# TMEM41B (Transmembrane protein 41B) in Sus scrofa

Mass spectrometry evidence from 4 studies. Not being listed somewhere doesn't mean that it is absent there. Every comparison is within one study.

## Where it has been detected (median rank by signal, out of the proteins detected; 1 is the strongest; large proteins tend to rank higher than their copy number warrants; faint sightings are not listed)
  pancreatic ductal organoids: #2600 of 8300 (1 study)
  pancreas: #2800 of 6500 (2 studies, 2700 to 3000)
  anterior pituitary cells: #3700 of 6400 (1 study)